Title: Dehydrin (GmPM12), Glycine max

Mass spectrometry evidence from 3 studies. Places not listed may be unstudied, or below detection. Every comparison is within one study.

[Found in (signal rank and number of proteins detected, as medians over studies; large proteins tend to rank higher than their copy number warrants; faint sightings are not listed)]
* alternative protein food  no. 94 of 4300 (1 study)
* tempeh (microbial community with Glycine max)  no. 92 of 1100 (1 study)
* tofu  no. 110 of 1300 (1 study)
* soy milk  no. 61 of 160 (1 study)